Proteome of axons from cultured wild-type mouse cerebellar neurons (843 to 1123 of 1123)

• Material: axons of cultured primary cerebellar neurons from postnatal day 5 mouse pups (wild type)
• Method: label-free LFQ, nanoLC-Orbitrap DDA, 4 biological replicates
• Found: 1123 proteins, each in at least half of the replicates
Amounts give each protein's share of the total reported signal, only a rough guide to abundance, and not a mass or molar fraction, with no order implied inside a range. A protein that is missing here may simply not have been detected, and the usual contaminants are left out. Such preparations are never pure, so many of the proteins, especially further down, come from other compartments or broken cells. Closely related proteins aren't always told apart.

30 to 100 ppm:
Gene	Protein	Known location
Acly	ATP-citrate synthase	cytoplasm and cytosol
Add2	Beta-adducin	cytoplasm and cytoskeleton
Arl3	ADP-ribosylation factor-like protein 3	Golgi and cytoplasm
Armc6	Armadillo repeat-containing protein 6	
Cadm1	Cell adhesion molecule 1	cell membrane and synaptic cell membrane
Cap2	Adenylyl cyclase-associated protein 2	cell membrane
Clic1	Chloride intracellular channel protein 1	nucleus and cytoplasm
Csnk2a2	Casein kinase II subunit alpha'	nucleus and cytoplasm
Cstb	Cystatin-B	cytoplasm
Dars1	Aspartate--tRNA ligase, cytoplasmic	cytoplasm
Ddost	Dolichyl-diphosphooligosaccharide--protein glycosyltransferase 48 kDa subunit	endoplasmic reticulum
Ddx39b	Spliceosome RNA helicase Ddx39b	nucleus and cytoplasm
Ddx5	Probable ATP-dependent RNA helicase DDX5	nucleus and nucleolus
Dhx9	ATP-dependent RNA helicase A	nucleus and nucleoplasm
Dnaja2	DnaJ homolog subfamily A member 2	membrane
Dnajc6	Auxilin	cytoplasmic vesicle and clathrin-coated vesicle
Epb41	Protein 4.1	nucleus and cytoplasm
Ergic1	Endoplasmic reticulum-Golgi intermediate compartment protein 1	endoplasmic reticulum and Golgi
Erlin2	Erlin-2	endoplasmic reticulum
Fsd1	Fibronectin type III and SPRY domain-containing protein 1	cytoplasm and cytoskeleton
Fth1	Ferritin heavy chain	cytoplasm and cytoplasmic vesicle
Gdpd1	Lysophospholipase D GDPD1	cytoplasm and membrane
Glg1	Golgi apparatus protein 1	cell membrane and Golgi
Glo1	Lactoylglutathione lyase	
Gpc6	Glypican-6	cell membrane and secreted
Guk1	Guanylate kinase	photoreceptor inner segment and cytoplasm
H1-5	Histone H1.5	nucleus and chromosome
H2bu2/H2bc26/H2bc21	H2B.U histone 2	nucleus and chromosome
Hadh	Hydroxyacyl-coenzyme A dehydrogenase, mitochondrial	mitochondrion and nucleus
Hdhd2	Haloacid dehalogenase-like hydrolase domain-containing protein 2	
Hibch	3-hydroxyisobutyryl-CoA hydrolase, mitochondrial	mitochondrion
Hnrnpa0	Heterogeneous nuclear ribonucleoprotein A0	nucleus
Hnrnpm	Heterogeneous nuclear ribonucleoprotein M	nucleus
Hras	GTPase HRas	cell membrane and Golgi
Hsdl1	Inactive hydroxysteroid dehydrogenase-like protein 1	mitochondrion
Hspa2	Heat shock-related 70 kDa protein 2	cytoplasm and cytoskeleton
Htra1	Serine protease HTRA1	cell membrane and secreted
Iglon5	IgLON family member 5	secreted
Lamtor1	Ragulator complex protein LAMTOR1	lysosome and late endosome membrane
Lgalsl	Galectin-related protein	
Mapre3	Microtubule-associated protein RP/EB family member 3	cytoplasm and cytoskeleton
Mff	Mitochondrial fission factor	mitochondrion and peroxisome
Mthfd1	C-1-tetrahydrofolate synthase, cytoplasmic	cytoplasm
Mtpn	Myotrophin	cytoplasm and nucleus
Nefm	Neurofilament medium polypeptide	cytoplasm and cytoskeleton
Negr1	Neuronal growth regulator 1	cell membrane
Nipsnap3b	Protein NipSnap homolog 3B	cytoplasm and cytosol
Nono	Non-POU domain-containing octamer-binding protein	nucleus and nucleolus
Ociad1	OCIA domain-containing protein 1	endosome
Pak2	Serine/threonine-protein kinase PAK 2	cytoplasm and nucleus
Pcbp2	Poly(rC)-binding protein 2	nucleus and cytoplasm
Pccb	Propionyl-CoA carboxylase beta chain, mitochondrial	mitochondrion
Pclo	Protein piccolo	presynaptic active zone
Pfdn2	Prefoldin subunit 2	nucleus and cytoplasm
Pkp4	Plakophilin-4	cell junction and desmosome
Ppp2r5b	Serine/threonine-protein phosphatase 2A 56 kDa regulatory subunit beta isoform	cytoplasm
Prdm16	Histone-lysine N-methyltransferase PRDM16	nucleus and cytoplasm
Psmc6	26S proteasome regulatory subunit 10B	cytoplasm and nucleus
Pvalb	Parvalbumin alpha	
Pycr1	Pyrroline-5-carboxylate reductase 1, mitochondrial	mitochondrion
Rad23b	UV excision repair protein RAD23 homolog B	nucleus and cytoplasm
Rap1gds1	Rap1 GTPase-GDP dissociation stimulator 1	cytoplasm and cytosol
Robo2	Roundabout homolog 2	membrane
Rpl11	Large ribosomal subunit protein uL5	nucleus and nucleolus
Rpl23	Large ribosomal subunit protein uL14	cytoplasm
Rpl3	Large ribosomal subunit protein uL3	nucleus and nucleolus
Rpl5	Large ribosomal subunit protein uL18	cytoplasm and nucleus
Rpl7	Large ribosomal subunit protein uL30	cytoplasm
Rps17	Small ribosomal subunit protein eS17	cytoplasm and nucleus
Rps6	Small ribosomal subunit protein eS6	cytoplasm and nucleus
Rps8	Small ribosomal subunit protein eS8	cytoplasm and membrane
Rtn4rl2	Reticulon-4 receptor-like 2	cell membrane and membrane raft
Ruvbl1	RuvB-like 1	nucleus and nucleoplasm
Scp2	Sterol carrier protein 2	cytoplasm and peroxisome
Sfpq	Splicing factor, proline- and glutamine-rich	nucleus and cytoplasm
Sirpa	Tyrosine-protein phosphatase non-receptor type substrate 1	membrane
Skp1	S-phase kinase-associated protein 1	
Slc32a1	Vesicular inhibitory amino acid transporter	cytoplasmic vesicle membrane and presynapse
Ssb	Lupus La protein homolog	nucleus
Tbc1d24	TBC1 domain family member 24	cell membrane and cytoplasm
Timm10	Mitochondrial import inner membrane translocase subunit Tim10	mitochondrion
Tmod2	Tropomodulin-2	cytoplasm and cytoskeleton
Tpd52	Tumor protein D52	
Txndc12	Thioredoxin domain-containing protein 12	endoplasmic reticulum
Wars1	Tryptophan--tRNA ligase, cytoplasmic	cytoplasm

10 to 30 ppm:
Gene name	Protein	Known location
Abhd10	Palmitoyl-protein thioesterase ABHD10, mitochondrial	mitochondrion
Acadvl	Very long-chain specific acyl-CoA dehydrogenase, mitochondrial	mitochondrion
Aco1	Cytoplasmic aconitate hydratase	cytoplasm and cytosol
Acsl6	Long-chain-fatty-acid--CoA ligase 6	mitochondrion and peroxisome
Actr10	Actin-related protein 10	cytoplasm and cytoskeleton
Adgrl1	Adhesion G protein-coupled receptor L1	cell membrane and cell projection
Adsl	Adenylosuccinate lyase	
Afg3l2	Mitochondrial inner membrane m-AAA protease component AFG3L2	mitochondrion
Ahsa1	Activator of 90 kDa heat shock protein ATPase homolog 1	cytoplasm and cytosol
Akap5	A-kinase anchor protein 5	postsynaptic recycling endosome membrane and cell projection
Aldh3a2	Aldehyde dehydrogenase family 3 member A2	membrane and microsome membrane
Anp32a	Acidic leucine-rich nuclear phosphoprotein 32 family member A	nucleus and cytoplasm
Aprt	Adenine phosphoribosyltransferase	cytoplasm
Arf5	ADP-ribosylation factor 5	Golgi and cytoplasm
Arhgef7	Rho guanine nucleotide exchange factor 7	cell junction and focal adhesion
Arl6ip1	ADP-ribosylation factor-like protein 6-interacting protein 1	endomembrane system and endoplasmic reticulum
Asns	Asparagine synthetase [glutamine-hydrolyzing]	
Atl1	Atlastin-1	endoplasmic reticulum and Golgi
Bcap31	B-cell receptor-associated protein 31	endoplasmic reticulum
Bcat1	Branched-chain-amino-acid aminotransferase, cytosolic	cytoplasm
Bola1	BolA-like protein 1	mitochondrion
Bola2	BolA-like protein 2	cytoplasm and nucleus
Cacna2d2	Voltage-dependent calcium channel subunit alpha-2/delta-2	membrane
Cacybp	Calcyclin-binding protein	nucleus and cytoplasm
Casp3	Caspase-3	cytoplasm
Cdv3	Protein CDV3	cytoplasm
Cend1	Cell cycle exit and neuronal differentiation protein 1	membrane
Cep170	Centrosomal protein of 170 kDa	cytoplasm and cytoskeleton
Chchd2	Coiled-coil-helix-coiled-coil-helix domain-containing protein 2	nucleus and mitochondrion
Chchd6	MICOS complex subunit Mic25	mitochondrion
Chp1	Calcineurin B homologous protein 1	nucleus and cytoplasm
Ckm	Creatine kinase M-type	cytoplasm
Clasp2	CLIP-associating protein 2	cytoplasm and cytoskeleton
Cnp	2',3'-cyclic-nucleotide 3'-phosphodiesterase	membrane and melanosome
Cnr1	Cannabinoid receptor 1	cell membrane and mitochondrion
Cops8	COP9 signalosome complex subunit 8	cytoplasm and nucleus
Coq9	Ubiquinone biosynthesis protein COQ9, mitochondrial	mitochondrion
Coro1b	Coronin-1B	cytoplasm and cytoskeleton
Cpd	Carboxypeptidase D	cell membrane
Cryz	Quinone oxidoreductase	cytoplasm
Cyp51a1	Lanosterol 14-alpha demethylase	endoplasmic reticulum and microsome membrane
Ddb1	DNA damage-binding protein 1	cytoplasm and nucleus
Ddx17	Probable ATP-dependent RNA helicase DDX17	nucleus and nucleolus
Dlg2	Disks large homolog 2	cell membrane and postsynaptic density
Dnajb11	DnaJ homolog subfamily B member 11	endoplasmic reticulum
Dnajc11	DnaJ homolog subfamily C member 11	mitochondrion
Dnmt3a	DNA (cytosine-5)-methyltransferase 3A	nucleus and chromosome
Dnpep	Aspartyl aminopeptidase	cytoplasm
Dync1i2	Cytoplasmic dynein 1 intermediate chain 2	cytoplasm and cytoskeleton
Ech1	Delta(3,5)-Delta(2,4)-dienoyl-CoA isomerase, mitochondrial	mitochondrion and peroxisome
Eef1b	Elongation factor 1-beta	
Efhd2	EF-hand domain-containing protein D2	membrane raft
Elavl4	ELAV-like protein 4	cytoplasm and perikaryon
Emd	Emerin	nucleus
Eno3	Beta-enolase	cytoplasm
Epn3	Epsin-3	cytoplasm and cell cortex
Eps15l1	Epidermal growth factor receptor substrate 15-like 1	cell membrane and nucleus
Eps8	Epidermal growth factor receptor kinase substrate 8	cytoplasm and cell cortex
Ezr	Ezrin	apical cell membrane and cell projection
Faf2	FAS-associated factor 2	cytoplasm and lipid droplet
Gaa	Lysosomal alpha-glucosidase	lysosome
Gabarapl2	Gamma-aminobutyric acid receptor-associated protein-like 2	cytoplasmic vesicle and autophagosome
Gba1	Lysosomal acid glucosylceramidase	lysosome
Gng12	Guanine nucleotide-binding protein G(I)/G(S)/G(O) subunit gamma-12	cell membrane
Gns	N-acetylglucosamine-6-sulfatase	lysosome
Gphn	Gephyrin	postsynaptic cell membrane and cell membrane
Gpr50	Melatonin-related receptor	cell membrane and postsynaptic density
Grb2	Growth factor receptor-bound protein 2	nucleus and cytoplasm
Grhpr	Glyoxylate reductase/hydroxypyruvate reductase	
Gsr	Glutathione reductase, mitochondrial	mitochondrion and cytoplasm
H1-4	Histone H1.4	nucleus and chromosome
Hccs	Holocytochrome c-type synthase	mitochondrion and membrane
Hmgcl	Hydroxymethylglutaryl-CoA lyase, mitochondrial	mitochondrion and peroxisome
Hnrnpc	Heterogeneous nuclear ribonucleoproteins C1/C2	nucleus
Hnrnph2	Heterogeneous nuclear ribonucleoprotein H2	nucleus and nucleoplasm
Hnrnpl	Heterogeneous nuclear ribonucleoprotein L	
Hnrnpr	Heterogeneous nuclear ribonucleoprotein Q	
Hnrnpul2	Heterogeneous nuclear ribonucleoprotein U-like protein 2	nucleus
Hspa4l	Heat shock 70 kDa protein 4L	cytoplasm and nucleus
Igfbp5	Insulin-like growth factor-binding protein 5	secreted and cytoplasm
Impa1	Inositol monophosphatase 1	cytoplasm
Impdh2	Inosine-5'-monophosphate dehydrogenase 2	cytoplasm and nucleus
Ipo5	Importin-5	cytoplasm and nucleus
Isoc2a	Isochorismatase domain-containing protein 2A	cytoplasm and nucleus
Itgb1	Integrin beta-1	cell membrane and cell projection
Itm2b	Integral membrane protein 2B	Golgi and cell membrane
Itpa	Inosine triphosphate pyrophosphatase	cytoplasm
Itsn1	Intersectin-1	endomembrane system and synapse
Klc2	Kinesin light chain 2	cytoplasm and cytoskeleton
Lrrc59	Leucine-rich repeat-containing protein 59	microsome membrane and endoplasmic reticulum
Ly6h	Lymphocyte antigen 6H	cell membrane
Macf1	Microtubule-actin cross-linking factor 1, isoforms 1/2/3/4	cytoplasm and cytoskeleton
Madd	MAP kinase-activating death domain protein	cell membrane and cytoplasm
Mapk3	Mitogen-activated protein kinase 3	cytoplasm and nucleus
Marcksl1	MARCKS-related protein	cytoplasm and cytoskeleton
Mccc2	Methylcrotonoyl-CoA carboxylase beta chain, mitochondrial	mitochondrion
Me1	NADP-dependent malic enzyme	cytoplasm
Mecr	Enoyl-[acyl-carrier-protein] reductase, mitochondrial	mitochondrion
Mix23	Protein MIX23	
Mtcl3	Microtubule cross-linking factor 3	membrane
Nampt	Nicotinamide phosphoribosyltransferase	nucleus and cytoplasm
Ncdn	Neurochondrin	cytoplasm and cytosol
Ncstn	Nicastrin	membrane and cytoplasmic vesicle membrane
Ndrg4	Protein NDRG4	cytoplasm and cytosol
Nrxn3	Neurexin-3	presynaptic cell membrane
Nsdhl	Sterol-4-alpha-carboxylate 3-dehydrogenase, decarboxylating	endoplasmic reticulum and lipid droplet
Nudc	Nuclear migration protein nudC	cytoplasm and cytoskeleton
Ociad2	OCIA domain-containing protein 2	endosome and mitochondrion
Pcbp1	Poly(rC)-binding protein 1	nucleus and cytoplasm
Pcmt1	Protein-L-isoaspartate(D-aspartate) O-methyltransferase	cytoplasm and cytosol
Pdcd6ip	Programmed cell death 6-interacting protein	cytoplasm and cytosol
Pde1c	Dual specificity calcium/calmodulin-dependent 3',5'-cyclic nucleotide phosphodiesterase 1C	lysosome
Pfdn5	Prefoldin subunit 5	nucleus
Pgp	Glycerol-3-phosphate phosphatase	
Phpt1	14 kDa phosphohistidine phosphatase	cytoplasm
Pip4k2b	Phosphatidylinositol 5-phosphate 4-kinase type-2 beta	endoplasmic reticulum and cell membrane
Plpbp	Pyridoxal phosphate homeostasis protein	
Plxna4	Plexin-A4	cell membrane
Pmm1	Phosphomannomutase 1	cytoplasm
Pmpca	Mitochondrial-processing peptidase subunit alpha	mitochondrion
Ppp2r2a	Serine/threonine-protein phosphatase 2A 55 kDa regulatory subunit B alpha isoform	
Prxl2a	Peroxiredoxin-like 2A	cytoplasm and secreted
Psip1	PC4 and SFRS1-interacting protein	nucleus
Psmd12	26S proteasome non-ATPase regulatory subunit 12	
Psmd14	26S proteasome non-ATPase regulatory subunit 14	
Psmd4	26S proteasome non-ATPase regulatory subunit 4	
Psph	Phosphoserine phosphatase	cytoplasm and cytosol
Ptges3	Prostaglandin E synthase 3	cytoplasm
Ptprf	Receptor-type tyrosine-protein phosphatase F	membrane
Purb	Transcriptional regulator protein Pur-beta	nucleus
Pycr2	Pyrroline-5-carboxylate reductase 2	cytoplasm and mitochondrion
Rars1	Arginine--tRNA ligase, cytoplasmic	cytoplasm and cytosol
Rbbp4	Histone-binding protein RBBP4	nucleus and chromosome
Rbmx	RNA-binding motif protein, X chromosome	nucleus
Rph3a	Rabphilin-3A	cytoplasmic vesicle and secretory vesicle
Rpl10/Rpl10l	Large ribosomal subunit protein uL16	cytoplasm
Rpl15	Large ribosomal subunit protein eL15	cytoplasm
Rpl18a	Large ribosomal subunit protein eL20	cytoplasm
Rpl24	Large ribosomal subunit protein eL24	cytoplasm
Rpl32	Large ribosomal subunit protein eL32	cytoplasm
Rpl9	Large ribosomal subunit protein uL6	cytoplasm
Rps14	Small ribosomal subunit protein uS11	cytoplasm and nucleus
Rps21	Small ribosomal subunit protein eS21	cytoplasm and cytosol
Rps23	Small ribosomal subunit protein uS12	cytoplasm and cytosol
Rps24	Small ribosomal subunit protein eS24	cytoplasm and nucleus
Rps26	Small ribosomal subunit protein eS26	cytoplasm and cytosol
Rps28	Small ribosomal subunit protein eS28	cytoplasm and cytosol
Rtn3	Reticulon-3	endoplasmic reticulum and Golgi
RTRAF	RNA transcription, translation and transport factor protein	nucleus and cytoplasm
Sarm1	NAD(+) hydrolase SARM1	cytoplasm and cell projection
Slc25a1	Tricarboxylate transport protein, mitochondrial	mitochondrion
Slc27a4	Long-chain fatty acid transport protein 4	endoplasmic reticulum
Slc4a8	Electroneutral sodium bicarbonate exchanger 1	cell membrane and apical cell membrane
Slc7a5	Large neutral amino acids transporter small subunit 1	apical cell membrane and cell membrane
Sparc	SPARC	secreted and extracellular space
Spr	Sepiapterin reductase	cytoplasm
Srsf1	Serine/arginine-rich splicing factor 1	cytoplasm and nucleus
Srsf2	Serine/arginine-rich splicing factor 2	nucleus and nucleoplasm
Strap	Serine-threonine kinase receptor-associated protein	cytoplasm and nucleus
Strn3	Striatin-3	cytoplasm and membrane
Sub1	Activated RNA polymerase II transcriptional coactivator p15	nucleus
Synj2bp	Synaptojanin-2-binding protein	mitochondrion and cytoplasm
Tmed7	Transmembrane emp24 domain-containing protein 7	
Tmem132a	Transmembrane protein 132A	Golgi and endoplasmic reticulum
Tollip	Toll-interacting protein	cytoplasm and endosome
Tomm5	Mitochondrial import receptor subunit TOM5 homolog	mitochondrion
Tpp2	Tripeptidyl-peptidase 2	cytoplasm and nucleus
Tst	Thiosulfate sulfurtransferase	mitochondrion
Txndc17	Thioredoxin domain-containing protein 17	cytoplasm
Txnrd1	Thioredoxin reductase 1, cytoplasmic	cytoplasm
Ubqln2	Ubiquilin-2	cytoplasm and nucleus
Uggt1	UDP-glucose:glycoprotein glucosyltransferase 1	endoplasmic reticulum
Vbp1	Prefoldin subunit 3	cytoplasm and nucleus
Vps26b	Vacuolar protein sorting-associated protein 26B	cytoplasm and membrane
Wasf1	Actin-binding protein WASF1	cytoplasm and cytoskeleton
Wbp2	WW domain-binding protein 2	cytoplasm and nucleus
Wdr7	WD repeat-containing protein 7	
Ybx1/Ybx2	Y-box-binding protein 1	cytoplasm and nucleus
Zyx	Zyxin	cytoplasm and cytoskeleton

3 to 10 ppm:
Gene	Protein	Known location
Acot9/Acot10	Acyl-coenzyme A thioesterase 9, mitochondrial	mitochondrion
Asrgl1	Isoaspartyl peptidase/L-asparaginase	cytoplasm
Cab39	Calcium-binding protein 39	cytoplasm
Chmp4b	Charged multivesicular body protein 4b	cytoplasm and cytosol
Clstn1	Calsyntenin-1	postsynaptic cell membrane and endoplasmic reticulum
Dbnl	Drebrin-like protein	cytoplasm and cytoskeleton
Eif4a3	Eukaryotic initiation factor 4A-III	nucleus and cytoplasm
Elavl1	ELAV-like protein 1	cytoplasm and nucleus
Glul	Glutamine synthetase	cytoplasm and cytosol
Lrpap1	Alpha-2-macroglobulin receptor-associated protein	rough endoplasmic reticulum lumen and endoplasmic reticulum
Mbp	Myelin basic protein	myelin membrane and cytoplasm
Phyhip	Phytanoyl-CoA hydroxylase-interacting protein	
Plp1	Myelin proteolipid protein	cell membrane and myelin membrane
Rpl21	Large ribosomal subunit protein eL21	cytoplasm and cytosol
Rpl35a	Large ribosomal subunit protein eL33	cytoplasm
Tbcb	Tubulin-folding cofactor B	cytoplasm and cytoskeleton
Tmx1	Thioredoxin-related transmembrane protein 1	endoplasmic reticulum and mitochondrion